Trmt5 tRNA (guanine(37)-N1)-methyltransferase, Rattus norvegicus

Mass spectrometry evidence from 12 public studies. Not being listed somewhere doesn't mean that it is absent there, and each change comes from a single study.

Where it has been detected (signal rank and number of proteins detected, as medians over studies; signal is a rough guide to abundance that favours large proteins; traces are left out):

neurointermediate lobe of pituitary — no. 2900 of 7800 (1 study)
heart primordium — no. 2800 of 7200 (1 study)
testis — no. 2900 of 5600 (1 study)
PC12 cells — no. 2700 of 3900 (1 study)
primitive heart tube — no. 3900 of 7100 (1 study)
INS-1E cells — no. 5300 of 10000 (1 study)
NR8383 cells — no. 4100 of 6000 (1 study)
bone marrow mesenchymal stromal cells — no. 4600 of 7300 (1 study)
spinal cord — no. 4800 of 7100 (1 study)
hippocampus — no. 5800 of 8900 (2 studies, 5100 to 6600)

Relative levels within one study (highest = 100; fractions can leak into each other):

fractions of INS-1E cells: cytoplasm 100, whole 53, membranes 14, nucleus 5

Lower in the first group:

angiotumoroid (tumor cells plus microvascular fragments) vs tumor cell spheroid [angiotumoroids of primary rat breast tumor cells co-cultured with adipose-derived microvascular fragments in low-attachment culture vs spheroids of primary rat breast tumor cells grown in low-attachment culture]: 1.9× (n=4)
7-day myotubes vs undifferentiated myoblasts [membrane-enriched fraction of rat L6 myoblast cell line differentiated into myotubes]: 1.3× (n=3)

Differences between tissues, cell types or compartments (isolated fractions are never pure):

membrane fraction vs total lysate [Rattus norvegicus INS-1E cells]: 4.5× lower (n=3)
testis vs kidney [Rattus norvegicus]: 3.3× higher (n=4)